Title: Triticum aestivum Cysteine proteinase inhibitor (CAMPLR22A2D_LOCUS1134)

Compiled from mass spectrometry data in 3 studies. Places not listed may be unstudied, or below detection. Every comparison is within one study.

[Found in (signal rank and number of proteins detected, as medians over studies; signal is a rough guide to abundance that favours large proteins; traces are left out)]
- sourdough (microbial community with Triticum aestivum) — #570 of 2500 (1 study)
- wheat flour — #540 of 1900 (1 study)
- sourdough bread (microbial community with Triticum aestivum) — #640 of 1800 (1 study)
- yeast bread (Triticum aestivum with Saccharomyces cerevisiae) — #790 of 1400 (1 study)
- leaf — #1600 of 4100 (1 study)
- root — #3900 of 6100 (1 study)

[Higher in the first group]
- leaves of hydroponically grown wheat seedlings (cultivar Leningradskaya 6) | drought (20% PEG-6000, 8 days) vs control | 1.4x (n=3)